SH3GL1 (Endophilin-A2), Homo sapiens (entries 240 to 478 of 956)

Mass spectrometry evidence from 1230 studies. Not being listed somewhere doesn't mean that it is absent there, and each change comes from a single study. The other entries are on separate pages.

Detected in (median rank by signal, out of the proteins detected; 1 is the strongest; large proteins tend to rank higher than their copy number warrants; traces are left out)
- chorionic villus | no. 420 of 680 (1 study)
- NCI-H660 cells | no. 1600 of 9500 (1 study)
- Huh7 cells (Homo sapiens with MERS coronavirus) | no. 1300 of 6900 (1 study)
- renal proximal tubular epithelial cells (Homo sapiens with BK polyomavirus) | no. 1400 of 7500 (1 study)
- renal proximal tubular epithelial cells | no. 1400 of 7500 (1 study)
- HUVEC-CS cells | no. 1200 of 5900 (1 study)
- NCI-H292 cells | no. 1300 of 6000 (1 study)
- breast | no. 1300 of 5900 (3 studies, 1100 to 2400)
- cardiac fibroblasts | no. 930 of 3200 (2 studies, 870 to 980)
- colon cancer cells | no. 1300 of 6100 (1 study)
- HD-MB03 cells | no. 1100 of 4300 (2 studies, 580 to 1600)
- ReN-derived astrocytes | no. 800 of 2300 (1 study)
- SCC13 cells | no. 1100 of 4400 (1 study)
- fibroblasts (Homo sapiens with human cytomegalovirus) | no. 1300 of 6600 (1 study)
- retinal pigment epithelium | no. 1400 of 7100 (1 study)
- PANC-1 and stellate cell co-culture | no. 780 of 2200 (1 study)
- HK-2 cells | no. 1100 of 4600 (2 studies, 280 to 2000)
- cortical neurons | no. 770 of 2200 (1 study)
- HSMM-C3 cells | no. 1100 of 4100 (1 study)
- Huh7 cells (Homo sapiens with SARS coronavirus) | no. 1300 of 6500 (1 study)
- A549-hACE2 cells (Homo sapiens with Severe acute respiratory syndrome coronavirus 2) | no. 1400 of 6700 (1 study)
- telencephalic organoids | no. 1300 of 5900 (1 study)
- prostate cancer cells | no. 1400 of 7100 (3 studies, 680 to 3000)
- neural progenitor cells | no. 1400 of 6500 (4 studies, 810 to 1500)
- A431 cells | no. 1300 of 6200 (4 studies, 930 to 1500)
- HEK293A cells | no. 1100 of 4400 (1 study)
- endothelial cells | no. 870 of 2700 (2 studies, 560 to 1200)
- tumor pericytes | no. 1300 of 5600 (1 study)
- Ewing sarcoma xenograft tumors (Homo sapiens with Mus musculus) | no. 1300 of 5600 (1 study)
- cytotrophoblast progenitor cells | no. 920 of 2900 (1 study)
- K029A cells | no. 1400 of 6600 (1 study)
- SK-N-BE(2) cells (Homo sapiens with Human alphaherpesvirus 3) | no. 1300 of 5600 (1 study)
- HT-1080 cells | no. 1200 of 5000 (5 studies, 640 to 1600)
- HMC3 cells | no. 1500 of 8100 (2 studies, 1100 to 1900)
- trophoblast stem cells | no. 1100 of 4400 (1 study)
- U2OS cells | no. 1400 of 6500 (14 studies, middle half 1000 to 1800)
- premotor cortex | no. 1000 of 3700 (1 study)
- KM12C cells | no. 1400 of 6800 (1 study)
- hepatic stellate cells | no. 1400 of 6400 (1 study)
- DAOY cells | no. 1300 of 5900 (2 studies, 1000 to 1600)
- trophectoderm stem cells | no. 950 of 3000 (1 study)
- WPMY-1 cells | no. 960 of 3100 (1 study)
- U251 cells | no. 1300 of 5400 (3 studies, 530 to 1500)
- AGS cells | no. 1300 of 5300 (3 studies, 1200 to 1400)
- MDA-MB-231-LM2 cells | no. 1300 of 5600 (1 study)
- T-REx-293 cells | no. 1500 of 7100 (2 studies, 950 to 2000)
- Tig120 fibroblasts | no. 1000 of 3500 (1 study)
- iPSC-derived neuronal cells | no. 1500 of 7600 (1 study)
- keratinocytes | no. 1100 of 4000 (5 studies, 650 to 1400)
- MelJuSo cells | no. 1200 of 5000 (2 studies, 1100 to 1300)
- gastric cancer cell lines | no. 1500 of 7500 (1 study)
- melanoma | no. 1500 of 7300 (3 studies, 1200 to 1700)
- SNU-387 cells | no. 1400 of 6300 (2 studies, 520 to 2300)
- lung microvascular endothelial cells | no. 1200 of 4600 (1 study)
- A549-hACE2 cells | no. 1400 of 6700 (1 study)
- middle temporal gyrus | no. 1000 of 3200 (1 study)
- SK-MEL-28 cells | no. 1500 of 7000 (2 studies, 1400 to 1500)
- HCT116 cells | no. 1300 of 5600 (30 studies, middle half 970 to 1400)
- breast cell lines | no. 860 of 2300 (1 study)
- head and neck squamous cell carcinoma tumor | no. 1700 of 9200 (1 study)
- iPSC-derived astrocytes | no. 1500 of 6800 (4 studies, 1000 to 2200)
- spleen | no. 1000 of 3200 (1 study)
- iPSC-derived neural cells | no. 1600 of 8300 (1 study)
- saliva | no. 590 of 1100 (2 studies, 350 to 840)
- pleura | no. 1300 of 5500 (1 study)
- THP-1 macrophages (Homo sapiens with Vaccinia virus) | no. 1500 of 7200 (1 study)
- bronchial epithelial cells (Homo sapiens with Severe acute respiratory syndrome coronavirus 2) | no. 1300 of 5400 (1 study)
- iPSC-derived macrophages | no. 1200 of 4500 (4 studies, 700 to 1800)
- Huh7 cells (Homo sapiens with Severe acute respiratory syndrome coronavirus 2) | no. 1400 of 5900 (2 studies, 580 to 2200)
- NT2 cells | no. 1400 of 6100 (2 studies, 530 to 2300)
- fibroblastic foci | no. 930 of 2700 (1 study)
- internal thoracic artery endothelial cells | no. 980 of 3000 (1 study)
- BE(2)-C cells | no. 1300 of 5400 (2 studies, 970 to 1700)
- jejunal enterocytes | no. 1400 of 6200 (1 study)
- H1975 cells | no. 990 of 3000 (1 study)
- A673 cells | no. 1400 of 5900 (2 studies, 1000 to 1800)
- N/TERT keratinocytes | no. 1200 of 4700 (1 study)
- iPSC-derived midbrain progenitor cells | no. 1500 of 6700 (1 study)
- DKFZ-BT66 cells | no. 1400 of 5700 (1 study)
- BT40 cells | no. 1200 of 4600 (1 study)
- intestine | no. 840 of 2200 (1 study)
- pancreatic duct-like organoids | no. 1300 of 5200 (2 studies, 1200 to 1400)
- RCC4 cells | no. 1400 of 6300 (1 study)
- epidermis | no. 860 of 2200 (2 studies, 770 to 960)
- LS180 cells | no. 1900 of 11000 (1 study)
- bronchial epithelial cells (Homo sapiens with Severe acute respiratory syndrome-related coronavirus) | no. 1400 of 5400 (1 study)
- maternal-fetal contact region | no. 640 of 1200 (1 study)
- 143B cells | no. 1200 of 4500 (1 study)
- THP-1 macrophages | no. 1300 of 4900 (9 studies, middle half 920 to 1400)
- HFF-1 cells | no. 1300 of 4700 (4 studies, 1100 to 2500)
- A549-ACE2 cells (Homo sapiens with Severe acute respiratory syndrome coronavirus 2) | no. 1400 of 5700 (3 studies, 720 to 2800)
- neural stem cell spheroids | no. 950 of 2600 (1 study)
- Huh1 cells | no. 1400 of 5900 (2 studies, 930 to 1900)
- lentoid bodies | no. 1700 of 8700 (1 study)
- Huh7 cells | no. 1600 of 7200 (11 studies, middle half 1100 to 2200)
- AsPC-1 cells | no. 1400 of 5300 (2 studies, 1300 to 1400)
- colon goblet cells | no. 1500 of 6800 (1 study)
- RD cells | no. 1600 of 7700 (2 studies, 1100 to 2200)
- HFF-1 cells (Homo sapiens with Human betaherpesvirus 5) | no. 1300 of 5100 (1 study)
- MCF10A cells | no. 1400 of 5600 (9 studies, middle half 1100 to 2000)
- alveoli | no. 700 of 1400 (1 study)
- skin | no. 1100 of 3400 (9 studies, middle half 1000 to 1300)
- dorsolateral prefrontal cortex | no. 1000 of 2800 (1 study)
- NCI-H2030 cells | no. 1400 of 5600 (2 studies, 1100 to 1700)
- transplanted colon organoids | no. 1300 of 4700 (1 study)
- jejunal mucosa | no. 1500 of 6400 (1 study)
- A549-ACE2 cells | no. 1400 of 5700 (3 studies, 860 to 2400)
- breast tumor | no. 1300 of 4600 (5 studies, 830 to 1700)
- U-87 MG cells | no. 1400 of 5200 (4 studies, 880 to 1700)
- hESC-derived organoids | no. 1600 of 7200 (1 study)
- K562 cells | no. 1500 of 6000 (22 studies, middle half 940 to 1700)
- Expi293F cells | no. 1100 of 3400 (1 study)
- seminal vesicle | no. 810 of 1800 (1 study)
- white matter | no. 1400 of 5200 (2 studies, 1300 to 1500)
- olfactory neuroepithelial cells | no. 1000 of 2900 (1 study)
- HepG2 cells | no. 1500 of 6000 (20 studies, middle half 1000 to 1800)
- NCH82 cells | no. 970 of 2600 (1 study)
- sensorimotor cortex | no. 1100 of 3200 (1 study)
- embryo | no. 660 of 1200 (1 study)
- MDA-MB-436 cells | no. 770 of 1600 (1 study)
- cortical organoids | no. 1300 of 4900 (4 studies, 580 to 2400)
- hCMEC/D3 cells | no. 1400 of 5500 (2 studies, 690 to 2200)
- HPNE cells | no. 1400 of 4900 (1 study)
- WI-38 cells | no. 970 of 2500 (1 study)
- kidney organoids | no. 1200 of 3800 (2 studies, 920 to 1500)
- blood neutrophils | no. 1200 of 4000 (6 studies, 760 to 1600)
- enteroids | no. 1600 of 6300 (1 study)
- JHOC-5 cells | no. 1600 of 6900 (2 studies, 1100 to 2100)
- HPDE cells | no. 980 of 2500 (1 study)
- IMR-90 cells | no. 1700 of 7500 (1 study)
- 293T cells (Homo sapiens with Severe acute respiratory syndrome coronavirus 2) | no. 1700 of 7600 (1 study)
- pancreatic cancer cell lines | no. 1200 of 3500 (1 study)
- epidermis of skin equivalent | no. 1200 of 3700 (1 study)
- JSQ-3 cells | no. 1100 of 3300 (1 study)
- double-positive cells | no. 1500 of 5800 (1 study)
- SK-BR-3 cells | no. 1500 of 5700 (2 studies, 650 to 2300)
- A549 cells (Homo sapiens with Simian adenovirus Y25 with Severe acute respiratory syndrome coronavirus 2) | no. 1600 of 6400 (1 study)
- patient-derived glioblastoma cells | no. 1300 of 4100 (1 study)
- WM-266-4 cells | no. 990 of 2500 (1 study)
- testicular peritubular cells | no. 680 of 1200 (1 study)
- iPS cells | no. 1200 of 3400 (5 studies, 1000 to 2200)
- iPSC-derived microglia | no. 1400 of 4800 (4 studies, 1100 to 1700)
- NB1 cells | no. 1800 of 8300 (2 studies, 1500 to 2200)
- jejunal enteroids | no. 1700 of 6700 (1 study)
- neural stem cells | no. 1900 of 8400 (2 studies, 1000 to 2700)
- ovarian tumor | no. 1700 of 7300 (3 studies, 1600 to 2500)
- valve interstitial cells | no. 1800 of 7600 (1 study)
- circulating osteoprogenitor cells | no. 1100 of 2900 (1 study)
- HCCLM3 cells | no. 1600 of 5800 (1 study)
- SNU-475 cells | no. 660 of 1000 (1 study)
- SW480 cells | no. 1700 of 6900 (7 studies, 830 to 2800)
- ovarian carcinoma | no. 1400 of 4400 (1 study)
- HFE cells | no. 840 of 1700 (1 study)
- Huh-7 Lunet cells | no. 1100 of 2700 (1 study)
- KM12SM cells | no. 1700 of 6700 (1 study)
- frontal lobe | no. 1100 of 3000 (1 study)
- PNT1A cells | no. 1500 of 5300 (1 study)
- exocrine pancreas parenchyma | no. 1000 of 2500 (1 study)
- H1792 cells | no. 1100 of 2900 (1 study)
- vertebra | no. 1600 of 5700 (1 study)
- placenta barrier model | no. 1800 of 7000 (1 study)
- neurons | no. 1600 of 5800 (1 study)
- colon | no. 1400 of 4400 (7 studies, 790 to 2900)
- trophectoderm-like cells | no. 2000 of 8600 (1 study)
- RERF-LC-KJ cells | no. 1200 of 3300 (1 study)
- podocytes | no. 1100 of 2700 (2 studies, 960 to 1200)
- iPSC-derived neurons | no. 1700 of 6600 (5 studies, 1100 to 2400)
- skin tumor | no. 1700 of 6500 (1 study)
- T24 cells | no. 1600 of 5700 (3 studies, 1000 to 1700)
- SK-MEL-2 cells | no. 1700 of 6600 (1 study)
- HFFF2 cells (Homo sapiens with Human betaherpesvirus 5) | no. 1800 of 6800 (1 study)
- endometrial organoids | no. 700 of 1100 (1 study)
- ileum | no. 1300 of 3500 (1 study)
- MCF-7 cells | no. 1600 of 5400 (25 studies, middle half 1400 to 1900)
- MV4-11 cells | no. 1700 of 6300 (6 studies, 1200 to 2100)
- LM3 cells | no. 1600 of 5300 (1 study)
- brainstem organoids | no. 1200 of 3000 (1 study)
- ERα-CALUX cells | no. 1500 of 4700 (1 study)
- brain | no. 1600 of 5100 (3 studies, 250 to 1800)
- Caco-2 cells | no. 1500 of 4900 (6 studies, 630 to 3000)
- LNCaP cells | no. 1700 of 6000 (7 studies, 1300 to 2200)
- H226 cells | no. 1200 of 3100 (1 study)
- prostate | no. 1500 of 4700 (2 studies, 1200 to 1800)
- blood serum | no. 800 of 1300 (1 study)
- monocyte-derived macrophages | no. 1600 of 5000 (8 studies, middle half 1400 to 1700)
- SW48 cells | no. 1300 of 3400 (1 study)
- pluripotent stem cell-derived neurons | no. 1400 of 4100 (1 study)
- anus | no. 1100 of 2600 (1 study)
- iPSC-derived cardiomyocytes | no. 1700 of 6000 (7 studies, 880 to 3600)
- HFFF-TERT fibroblasts (Homo sapiens with Human betaherpesvirus 5) | no. 1900 of 7000 (2 studies, 980 to 2700)
- colon submucosa/wall | no. 1200 of 3000 (1 study)
- pancreas | no. 1800 of 6200 (3 studies, 1700 to 2000)
- bladder cancer cell lines | no. 1600 of 4900 (1 study)
- LS174T cells | no. 1500 of 4700 (2 studies, 1500 to 1600)
- Caki-1 cells | no. 1100 of 2200 (1 study)
- adrenal gland | no. 1800 of 6300 (3 studies, 860 to 2300)
- HepAD38 cells | no. 1500 of 4400 (1 study)
- dental pulp stem cells | no. 1500 of 4400 (1 study)
- high-grade glioma | no. 1500 of 4600 (1 study)
- germinal vesicle oocytes | no. 1700 of 6000 (1 study)
- bone marrow reticulocytes | no. 940 of 1700 (1 study)
- mature monocyte-derived dendritic cells (Homo sapiens with human herpesvirus 2) | no. 1400 of 3800 (1 study)
- PC-3 cells | no. 1700 of 5800 (8 studies, middle half 1600 to 2100)
- amygdala | no. 940 of 1700 (1 study)
- H4 cells | no. 1600 of 5100 (1 study)
- foreskin fibroblasts | no. 1200 of 3000 (3 studies, 350 to 1300)
- meninges | no. 1300 of 3100 (1 study)
- THP-1 cells (Homo sapiens with Mycobacterium marinum) | no. 1300 of 3100 (1 study)
- HT-29 cells | no. 2000 of 7500 (5 studies, 1400 to 2500)
- RH36 cells | no. 1500 of 4300 (1 study)
- OPM-2 cells | no. 2100 of 8100 (1 study)
- THP-1 cells | no. 1700 of 5500 (14 studies, middle half 1200 to 2200)
- melanoma tumor | no. 1200 of 2700 (1 study)
- granulosa cells | no. 1500 of 4000 (4 studies, 1400 to 1500)
- peripheral blood mononuclear cells | no. 1800 of 5900 (3 studies, 1700 to 2500)
- alveolar type 2 epithelial cells | no. 1200 of 2600 (1 study)
- MO3.13 cells | no. 1000 of 2000 (3 studies, 800 to 1100)
- femoral artery | no. 1400 of 3600 (1 study)
- NCI-H929 cells | no. 2200 of 8500 (1 study)
- lung | no. 1500 of 4000 (6 studies, 1100 to 2600)
- urine | no. 1100 of 2200 (3 studies, 920 to 1200)
- cortical plate | no. 1200 of 2600 (1 study)
- LNCaP-abl cells | no. 1000 of 1900 (1 study)
- monocyte-derived mature dendritic cells (Homo sapiens with Human alphaherpesvirus 1) | no. 1500 of 3900 (1 study)
- tumor interstitial fluid | no. 1100 of 2200 (1 study)
- 293T cells | no. 1700 of 5400 (2 studies, 1600 to 1800)
- leukemic stem/progenitor cells | no. 2100 of 7800 (1 study)
- medulloblastoma | no. 2100 of 7700 (2 studies, 1700 to 2500)
- skull | no. 1700 of 5100 (1 study)
- A549 cells | no. 1900 of 6500 (24 studies, middle half 1700 to 2300)
- HCC1937 cells | no. 1500 of 4100 (1 study)
- myotubes | no. 1200 of 2500 (3 studies, 540 to 1500)
- 786-O cells | no. 970 of 1600 (1 study)
- MEL202 R625G-DEG cells | no. 2200 of 7900 (1 study)
- Kasumi-1 cells | no. 1700 of 5000 (2 studies, 940 to 2500)
- Panc-1 cells | no. 1900 of 6200 (6 studies, 890 to 2800)
- OCI-AML5 cells | no. 1900 of 5900 (1 study)
- mitral valve | no. 1300 of 3000 (1 study)
- induced hepatocytes | no. 1900 of 5900 (1 study)